## LOC_Os10g34180 Nascent polypeptide-associated complex subunit beta in Oryza sativa

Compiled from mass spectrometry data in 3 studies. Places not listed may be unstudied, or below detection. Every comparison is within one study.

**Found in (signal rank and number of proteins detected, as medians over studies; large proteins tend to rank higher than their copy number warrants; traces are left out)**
leaf (Oryza sativa with Magnaporthe oryzae); no. 1100 of 2300 (1 study)
shoot; no. 1800 of 4300 (1 study)
anther; no. 1100 of 1600 (1 study)
shoot (Oryza sativa with Rhizoctonia solani); no. 2100 of 4300 (1 study)